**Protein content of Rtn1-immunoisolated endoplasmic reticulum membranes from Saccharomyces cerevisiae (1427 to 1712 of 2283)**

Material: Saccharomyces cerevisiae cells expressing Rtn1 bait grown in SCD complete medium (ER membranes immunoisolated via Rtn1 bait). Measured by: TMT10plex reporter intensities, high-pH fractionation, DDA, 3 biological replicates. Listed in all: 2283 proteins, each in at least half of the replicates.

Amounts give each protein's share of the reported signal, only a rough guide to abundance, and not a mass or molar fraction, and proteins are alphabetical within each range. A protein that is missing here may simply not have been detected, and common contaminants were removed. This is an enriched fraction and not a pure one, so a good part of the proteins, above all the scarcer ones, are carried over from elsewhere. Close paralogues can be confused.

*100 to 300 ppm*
- CBF2 Centromere DNA-binding protein complex CBF3 subunit A; annotated in: nucleus and chromosome
- CUE3 RQC trigger complex subunit CUE3; annotated in: cytoplasm
- DOA1 Protein DOA1; annotated in: nucleus and cytoplasm
- EKI1 Ethanolamine kinase; annotated in: cytoplasm
- ENV7 Serine/threonine-protein kinase ENV7; annotated in: vacuole
- FMP32 Protein FMP32, mitochondrial; annotated in: mitochondrion and membrane
- GAA1 GPI transamidase component GAA1; annotated in: endoplasmic reticulum
- HCA4 ATP-dependent RNA helicase HCA4; annotated in: nucleus and nucleolus
- HSM3 DNA mismatch repair protein HSM3; annotated in: cytoplasm
- INP52 Polyphosphatidylinositol phosphatase INP52; annotated in: cytoplasm and cytoskeleton
- KEL3 Kelch repeat-containing protein 3
- MDM20 N-terminal acetyltransferase B complex subunit MDM20; annotated in: cytoplasm
- MIL1 Probable lipase MIL1; annotated in: Golgi and early endosome membrane
- MMT2 Mitochondrial metal transporter 2; annotated in: mitochondrion
- MPH1 ATP-dependent DNA helicase MPH1; annotated in: nucleus
- MSC2 Probable zinc transporter MSC2; annotated in: endoplasmic reticulum and nucleus
- PIP2 Peroxisome proliferation transcriptional regulator; annotated in: nucleus
- PPZ1 Serine/threonine-protein phosphatase PP-Z1
- RSC30 Chromatin structure-remodeling complex protein RSC30; annotated in: nucleus
- SKP2 F-box protein SKP2; annotated in: cytoplasm
- SWI4 Regulatory protein SWI4
- UBA4 Adenylyltransferase and sulfurtransferase UBA4; annotated in: cytoplasm and cytosol
- VIR1 Protein virilizer; annotated in: cytoplasm and nucleus
- YPP1 Cargo-transport protein YPP1; annotated in: cytoplasmic granule and cell membrane

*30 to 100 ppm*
- AIM18 Altered inheritance of mitochondria protein 18, mitochondrial; annotated in: mitochondrion
- AIM20 Altered inheritance of mitochondria protein 20; annotated in: vacuole
- AIM25 Altered inheritance rate of mitochondria protein 25; annotated in: mitochondrion
- ALG14 UDP-N-acetylglucosamine transferase subunit ALG14; annotated in: endoplasmic reticulum and nucleus
- ALK1 Serine/threonine-protein kinase Haspin homolog ALK1
- APL1 AP-2 complex subunit beta; annotated in: cell membrane and membrane
- ARC18 Actin-related protein 2/3 complex subunit 3; annotated in: cytoplasm and cytoskeleton
- ARP3 Actin-related protein 3; annotated in: cytoplasm and cytoskeleton
- ARP4 Actin-related protein 4; annotated in: nucleus
- ARP5 Actin-related protein 5; annotated in: nucleus
- ARP8 Actin-like protein ARP8; annotated in: nucleus and cytoplasm
- ATG26 Sterol 3-beta-glucosyltransferase; annotated in: cytoplasm and membrane
- ATG33 Autophagy-related protein 33; annotated in: mitochondrion
- ATP11 Protein ATP11, mitochondrial; annotated in: mitochondrion
- ATP17 ATP synthase subunit f, mitochondrial; annotated in: mitochondrion
- AVL9 Late secretory pathway protein AVL9; annotated in: cytoplasm
- AVT7 Vacuolar amino acid transporter 7; annotated in: vacuole
- AXL1 Putative protease AXL1; annotated in: bud neck
- BCK1 Serine/threonine-protein kinase BCK1/SLK1/SSP31; annotated in: cytoplasm
- BCP1 Protein BCP1; annotated in: cytoplasm and nucleus
- BET3 Trafficking protein particle complex subunit BET3; annotated in: Golgi and endoplasmic reticulum
- BFR2 Protein BFR2; annotated in: nucleus and nucleolus
- BIM1 Protein BIM1; annotated in: cytoplasm and cytoskeleton
- BNA3 Probable kynurenine--oxoglutarate transaminase BNA3; annotated in: cytoplasm and mitochondrion
- BNR1 BNI1-related protein 1
- BRE2 COMPASS component BRE2; annotated in: nucleus and chromosome
- BUD22 Bud site selection protein 22; annotated in: nucleus
- CAF4 CCR4-associated factor 4; annotated in: mitochondrion
- CAJ1 Protein CAJ1
- CBK1 Serine/threonine-protein kinase CBK1
- CCP1 Cytochrome c peroxidase, mitochondrial; annotated in: mitochondrion
- CDC12 Cell division control protein 12; annotated in: membrane and bud neck
- CDC16 Anaphase-promoting complex subunit CDC16; annotated in: nucleus
- CDC45 Cell division control protein 45; annotated in: nucleus
- CHO1 CDP-diacylglycerol--serine O-phosphatidyltransferase; annotated in: microsome membrane and endoplasmic reticulum
- CIR2 Probable electron transfer flavoprotein-ubiquinone oxidoreductase, mitochondrial; annotated in: mitochondrion
- CKI1 Choline kinase; annotated in: cytoplasm
- CMK2 Calcium/calmodulin-dependent protein kinase II
- CNM67 Chaotic nuclear migration protein 67; annotated in: cytoplasm and cytoskeleton
- COG4 Conserved oligomeric Golgi complex subunit 4; annotated in: Golgi
- COG7 Conserved oligomeric Golgi complex subunit 7; annotated in: Golgi
- COQ3 Ubiquinone biosynthesis O-methyltransferase, mitochondrial; annotated in: mitochondrion
- COQ4 Ubiquinone biosynthesis protein COQ4, mitochondrial; annotated in: mitochondrion
- CSI2 Chitin synthase 3 complex protein CSI2
- CUB1 Cu(2+) suppressing and bleomycin sensitive protein 1; annotated in: cytoplasm and nucleus
- CYB2 L-lactate dehydrogenase (cytochrome); annotated in: mitochondrion
- CYC2 Cytochrome c mitochondrial import factor CYC2; annotated in: mitochondrion
- CYC8 General transcriptional corepressor CYC8; annotated in: nucleus
- CYM1 Presequence protease, mitochondrial; annotated in: mitochondrion
- DAP1 Damage response protein 1
- DBP7 ATP-dependent RNA helicase DBP7; annotated in: nucleus and nucleolus
- DCS1 m7GpppX diphosphatase; annotated in: cytoplasm and perinuclear region
- DEG1 tRNA pseudouridine(38/39) synthase; annotated in: nucleus
- DIG1 Down-regulator of invasive growth 1; annotated in: nucleus
- DIP2 U3 small nucleolar RNA-associated protein 12; annotated in: nucleus and nucleolus
- DUN1 DNA damage response protein kinase DUN1; annotated in: nucleus
- EAF3 Chromatin modification-related protein EAF3; annotated in: nucleus
- EBS1 Nonsense-mediated mRNA decay factor EBS1; annotated in: nucleus and chromosome
- EFM4 Protein-lysine N-methyltransferase EFM4; annotated in: cytoplasm
- ELP3 Elongator complex protein 3; annotated in: cytoplasm and nucleus
- ENT1 Epsin-1; annotated in: cytoplasm and membrane
- EPL1 Enhancer of polycomb-like protein 1; annotated in: nucleus
- ESL2 EST/SMG-like protein 2; annotated in: cytoplasm and nucleus
- FAA3 Long-chain-fatty-acid--CoA ligase 3; annotated in: cell membrane
- FAL1 ATP-dependent RNA helicase FAL1; annotated in: nucleus and nucleolus
- FAU1 5-formyltetrahydrofolate cyclo-ligase; annotated in: mitochondrion
- FPR4 FK506-binding protein 4; annotated in: nucleus
- FSH3 Family of serine hydrolases 3
- FUS3 Mitogen-activated protein kinase FUS3; annotated in: nucleus and cytoplasm
- GDE1 Glycerophosphocholine phosphodiesterase GDE1; annotated in: cytoplasm
- GET3 ATPase GET3; annotated in: cytoplasm and endoplasmic reticulum
- GET4 Golgi to ER traffic protein 4; annotated in: cytoplasm
- GID8 GID complex subunit 8; annotated in: nucleus and cytoplasm
- GIP3 GLC7-interacting protein 3; annotated in: cytoplasm and endoplasmic reticulum
- GIR2 Protein GIR2
- GLE2 mRNA export factor GLE2; annotated in: nucleus and nuclear pore complex
- GPB1 Guanine nucleotide-binding protein subunit beta 1; annotated in: cytoplasm
- GPN2 GPN-loop GTPase 2; annotated in: cytoplasm
- GRX1 Glutaredoxin-1; annotated in: cytoplasm and nucleus
- GSY2 Glycogen [starch] synthase isoform 2; annotated in: cytoplasm and cytosol
- GYP7 GTPase-activating protein GYP7; annotated in: cytoplasm
- HAS1 ATP-dependent RNA helicase HAS1; annotated in: nucleus and nucleolus
- HCH1 Hsp90 co-chaperone HCH1; annotated in: cytoplasm and nucleus
- HDA2 HDA1 complex subunit 2; annotated in: nucleus
- HDA3 HDA1 complex subunit 3; annotated in: nucleus
- HIS2 Histidinol-phosphatase
- HOS4 Protein HOS4
- HRK1 Serine/threonine-protein kinase HRK1; annotated in: cytoplasm
- HSU1 Homocysteine/cysteine synthase; annotated in: cytoplasm
- ILV6 Acetolactate synthase small subunit, mitochondrial; annotated in: mitochondrion
- INM2 Inositol monophosphatase 2
- IPI3 Pre-rRNA-processing protein IPI3; annotated in: nucleus
- JSN1 Protein JSN1
- KCC4 Probable serine/threonine-protein kinase KCC4; annotated in: bud neck
- KIN3 Serine/threonine-protein kinase KIN3
- KIP2 Kinesin-like protein KIP2; annotated in: cytoplasm and cytoskeleton
- LEU9 2-isopropylmalate synthase 2, mitochondrial; annotated in: mitochondrion
- LRG1 Rho-GTPase-activating protein LRG1; annotated in: cytoplasm and bud
- LSM2 LSM complex subunit LSM2; annotated in: nucleus and nucleolus
- LYS20 Homocitrate synthase, cytosolic isozyme; annotated in: cytoplasm
- MAF1 Repressor of RNA polymerase III transcription MAF1; annotated in: cytoplasm and nucleus
- MAK5 ATP-dependent RNA helicase MAK5; annotated in: nucleus and nucleolus
- MAS1 Mitochondrial-processing peptidase subunit beta; annotated in: mitochondrion
- MCD1 Sister chromatid cohesion protein 1; annotated in: nucleus and chromosome
- MET18 DNA repair/transcription protein MET18/MMS19; annotated in: nucleus
- MEX67 mRNA export factor MEX67; annotated in: nucleus and cytoplasm
- MGM101 Mitochondrial genome maintenance protein MGM101; annotated in: mitochondrion
- MGS1 DNA-dependent ATPase MGS1; annotated in: nucleus
- MIT1 Transcriptional regulator MIT1; annotated in: cytoplasm and nucleus
- MLH1 DNA mismatch repair protein MLH1; annotated in: nucleus
- MMT1 Mitochondrial metal transporter 1; annotated in: mitochondrion
- MRN1 RNA-binding protein MRN1; annotated in: cytoplasm
- MRP51 Small ribosomal subunit protein bS1m; annotated in: mitochondrion
- MRPL20 Large ribosomal subunit protein mL58; annotated in: mitochondrion
- MRPL24 Large ribosomal subunit protein bL28m; annotated in: mitochondrion
- MRPL51 Large ribosomal subunit protein mL43; annotated in: mitochondrion
- MRPS17 Small ribosomal subunit protein uS17m; annotated in: mitochondrion
- MSH3 DNA mismatch repair protein MSH3; annotated in: nucleus
- MSN5 Protein MSN5
- MTC2 Maintenance of telomere capping protein 2
- MTC5 Maintenance of telomere capping protein 5; annotated in: vacuole
- MTD1 Methylenetetrahydrofolate dehydrogenase [NAD(+)]; annotated in: cytoplasm and nucleus
- MTF2 Mitochondrial translation factor 2; annotated in: mitochondrion
- MTL1 Protein MTL1; annotated in: membrane
- MUK1 Protein MUK1; annotated in: cytoplasm
- MYO3 Myosin-3; annotated in: cytoplasm and cytoskeleton
- NAM9 Small ribosomal subunit protein uS4m; annotated in: mitochondrion
- NAP1 Nucleosome assembly protein; annotated in: cytoplasm and nucleus
- NAT3 N-terminal acetyltransferase B complex catalytic subunit NAT3; annotated in: cytoplasm
- NGG1 SAGA complex subunit NGG1; annotated in: nucleus
- NIP7 60S ribosome subunit biogenesis protein NIP7; annotated in: cytoplasm and nucleus
- NMA1 Nicotinamide/nicotinic acid mononucleotide adenylyltransferase 1; annotated in: cytoplasm and nucleus
- NPL4 Nuclear protein localization protein 4; annotated in: cytoplasm and perinuclear region
- NPP1 Ectonucleotide pyrophosphatase/phosphodiesterase 1; annotated in: membrane
- NPR3 Nitrogen permease regulator 3; annotated in: vacuole
- NQM1 Transaldolase NQM1
- NSA1 Ribosome biogenesis protein NSA1; annotated in: nucleus and nucleolus
- NST1 Stress response protein NST1; annotated in: cytoplasm
- NTH2 Probable trehalase
- NUC1 Mitochondrial nuclease; annotated in: mitochondrion
- NUP60 Nucleoporin NUP60; annotated in: nucleus and nuclear pore complex
- NUP82 Nucleoporin NUP82; annotated in: nucleus and nuclear pore complex
- ORC2 Origin recognition complex subunit 2; annotated in: nucleus
- OST2 Dolichyl-diphosphooligosaccharide--protein glycosyltransferase subunit OST2; annotated in: endoplasmic reticulum
- PAH1 Phosphatidic acid phosphohydrolase 1; annotated in: cytoplasm and nucleus
- PAM18 Mitochondrial import inner membrane translocase subunit TIM14; annotated in: mitochondrion
- PAN2 PAN2-PAN3 deadenylation complex catalytic subunit PAN2; annotated in: cytoplasm
- PAP2 Poly(A) RNA polymerase protein 2; annotated in: nucleus
- PCS60 Oxalate--CoA ligase; annotated in: peroxisome
- PDB1 Pyruvate dehydrogenase E1 component subunit beta, mitochondrial; annotated in: mitochondrion
- PEP8 Carboxypeptidase Y-deficient protein 8
- PEX11 Peroxisomal membrane protein PMP27; annotated in: peroxisome
- PFY1 Profilin; annotated in: cytoplasm and cytoskeleton
- PIB2 Glutamine sensor PIB2; annotated in: vacuole
- PIF1 ATP-dependent DNA helicase PIF1; annotated in: nucleus and nucleolus
- PNP1 Purine nucleoside phosphorylase
- POP5 Ribonuclease P/MRP protein subunit POP5; annotated in: cytoplasm and nucleus
- PRE10 Probable proteasome subunit alpha type-7; annotated in: cytoplasm and nucleus
- PRI1 DNA primase small subunit
- PRK1 Actin-regulating kinase PRK1; annotated in: cytoplasm and cytoskeleton
- PRP11 Pre-mRNA-splicing factor PRP11; annotated in: nucleus
- PRP2 Pre-mRNA-splicing factor ATP-dependent RNA helicase-like protein PRP2; annotated in: nucleus
- PRP28 Pre-mRNA-splicing ATP-dependent RNA helicase PRP28; annotated in: cytoplasm and nucleus
- PTC2 Protein phosphatase 2C homolog 2; annotated in: nucleus and cytoplasm
- PTR2 Peptide transporter PTR2; annotated in: membrane
- RAD2 DNA repair protein RAD2; annotated in: nucleus
- RAD27 Flap endonuclease 1; annotated in: nucleus and nucleolus
- RAV2 Regulator of V-ATPase in vacuolar membrane protein 2; annotated in: cytoplasm and early endosome membrane
- RBG2 Ribosome-interacting GTPase 2; annotated in: cytoplasm
- RDI1 Rho GDP-dissociation inhibitor; annotated in: cytoplasm
- RFC4 Replication factor C subunit 4; annotated in: nucleus
- RFC5 Replication factor C subunit 5; annotated in: nucleus
- RGD1 RHO GTPase-activating protein RGD1; annotated in: cytoplasm
- RLP24 Ribosome biogenesis protein RLP24; annotated in: cytoplasm and nucleus
- RNR2 Ribonucleoside-diphosphate reductase small chain 1; annotated in: nucleus
- RPB3 DNA-directed RNA polymerase II subunit RPB3; annotated in: nucleus
- RPL27A Large ribosomal subunit protein eL27A; annotated in: cytoplasm
- RPL42A Large ribosomal subunit protein eL42A; annotated in: cytoplasm
- RPN10 26S proteasome regulatory subunit RPN10
- RPN13 26S proteasome regulatory subunit RPN13; annotated in: cytoplasm and nucleus
- RPN3 26S proteasome regulatory subunit RPN3
- RPN6 26S proteasome regulatory subunit RPN6
- RRP6 Exosome complex exonuclease RRP6; annotated in: nucleus and nucleolus
- RSC2 Chromatin structure-remodeling complex subunit RSC2; annotated in: nucleus
- RSM23 Small ribosomal subunit protein mS29; annotated in: mitochondrion
- RSM7 Small ribosomal subunit protein uS7m; annotated in: mitochondrion
- RTC1 Restriction of telomere capping protein 1; annotated in: vacuole
- RTT107 Regulator of Ty1 transposition protein 107; annotated in: nucleus
- SAM4 Homocysteine S-methyltransferase 2; annotated in: cytoplasm and nucleus
- SAP185 SIT4-associating protein SAP185
- SBE22 Protein SBE22; annotated in: cytoplasm and Golgi
- SCC4 MAU2 chromatid cohesion factor homolog; annotated in: nucleus
- SDS24 Protein SDS24; annotated in: cytoplasm
- SET3 SET domain-containing protein 3
- SET5 Histone-lysine N-methyltransferase SET5; annotated in: nucleus and chromosome
- SFB2 SED5-binding protein 2; annotated in: cytoplasm and Golgi
- SGT1 Protein SGT1
- SHE3 SWI5-dependent HO expression protein 3; annotated in: endoplasmic reticulum
- SIM1 Probable secreted beta-glucosidase SIM1; annotated in: secreted and cell wall
- SIR3 Regulatory protein SIR3; annotated in: nucleus
- SIS1 Protein SIS1; annotated in: cytoplasm and nucleus
- SKN7 Transcription factor SKN7; annotated in: nucleus
- SNF1 Carbon catabolite-derepressing protein kinase; annotated in: cytoplasm and nucleus
- SNF12 Transcription regulatory protein SNF12; annotated in: nucleus
- SNX4 Sorting nexin-4; annotated in: cytoplasm and cytosol
- SPC110 Spindle pole body component 110; annotated in: nucleus and cytoplasm
- SPC42 Spindle pole body component SPC42; annotated in: nucleus and cytoplasm
- SPE2 S-adenosylmethionine decarboxylase proenzyme
- SPT20 SAGA complex subunit SPT20; annotated in: nucleus
- SSK2 MAP kinase kinase kinase SSK2
- STE11 Serine/threonine-protein kinase STE11
- STE23 A-factor-processing enzyme; annotated in: membrane
- STR3 Cystathionine beta-lyase; annotated in: cytoplasm and nucleus
- SWI1 SWI/SNF chromatin-remodeling complex subunit SWI1; annotated in: nucleus
- SWI6 Regulatory protein SWI6; annotated in: nucleus and cytoplasm
- SWP82 SWI/SNF global transcription activator complex subunit SWP82; annotated in: nucleus
- TAH11 Cell division cycle protein CDT1; annotated in: cytoplasm and nucleus
- TCO89 Target of rapamycin complex 1 subunit TCO89; annotated in: cell membrane and vacuole
- TFB1 General transcription and DNA repair factor IIH subunit TFB1; annotated in: nucleus
- THP3 Protein THP3; annotated in: nucleus
- TMA108 Protein TMA108; annotated in: cytoplasm
- TOS1 Probable circularly permuted 1,3-beta-glucanase TOS1; annotated in: secreted and cell wall
- TPA1 Prolyl 3,4-dihydroxylase TPA1; annotated in: nucleus
- TRM732 tRNA (32-2'-O)-methyltransferase regulator TRM732; annotated in: cytoplasm
- TRS31 Trafficking protein particle complex subunit 31; annotated in: Golgi and endoplasmic reticulum
- TTI1 TEL2-interacting protein 1; annotated in: cytoplasm and nucleus
- TY1B-MR1 Transposon Ty1-MR1 Gag-Pol polyprotein; annotated in: cytoplasm and nucleus
- UBP12 Ubiquitin carboxyl-terminal hydrolase 12
- UBP15 Ubiquitin carboxyl-terminal hydrolase 15; annotated in: cytoplasm and cytosol
- URB2 Nucleolar pre-ribosomal-associated protein 2; annotated in: nucleus and nucleolus
- VAM7 Vacuolar morphogenesis protein 7; annotated in: vacuole
- VPS25 Vacuolar protein-sorting-associated protein 25; annotated in: cytoplasm and endosome membrane
- VPS3 Vacuolar protein sorting-associated protein 3; annotated in: cytoplasm
- VPS5 Vacuolar protein sorting-associated protein 5; annotated in: cytoplasm and Golgi
- VPS52 Vacuolar protein sorting-associated protein 52; annotated in: Golgi and endosome membrane
- VPS74 Vacuolar protein sorting-associated protein 74; annotated in: Golgi
- WHI3 Protein WHI3
- WHI4 Protein WHI4; annotated in: cytoplasm
- YAK1 Dual specificity protein kinase YAK1; annotated in: cytoplasm and nucleus
- YBR197C Uncharacterized protein YBR197C
- YBR225W Uncharacterized protein YBR225W
- YCR087C-A UPF0743 protein YCR087C-A; annotated in: nucleus and nucleolus
- YDR061W Uncharacterized ABC transporter ATP-binding protein YDR061W; annotated in: mitochondrion
- YEA6 Mitochondrial nicotinamide adenine dinucleotide transporter 2; annotated in: mitochondrion
- YGK1 5'-deoxynucleotidase YGK1
- YGL185C Putative 2-hydroxyacid dehydrogenase YGL185C
- YGR237C Uncharacterized protein YGR237C
- YKL069W Free methionine-R-sulfoxide reductase; annotated in: cytoplasm and nucleus
- YLR152C Uncharacterized transporter YLR152C; annotated in: membrane
- YML119W Uncharacterized protein YML119W
- YMR090W UPF0659 protein YMR090W; annotated in: cytoplasm
- YMR160W Uncharacterized protein YMR160W
- YMR178W Uncharacterized protein YMR178W
- YNL040W Putative alanyl-tRNA editing protein alaX
- YOL075C Uncharacterized ABC transporter ATP-binding protein/permease YOL075C; annotated in: membrane
- YOR283W Broad-specificity phosphatase YOR283W; annotated in: cytoplasm and nucleus
- YOR296W Uncharacterized protein YOR296W; annotated in: cytoplasm
- YPL067C Uncharacterized protein YPL067C; annotated in: cytoplasm
- YPL245W Uncharacterized protein YPL245W; annotated in: cytoplasm and nucleus
- YTA7 ATPase histone chaperone YTA7; annotated in: chromosome and centromere
- ZPS1 Protein ZPS1
- ZTA1 Probable quinone oxidoreductase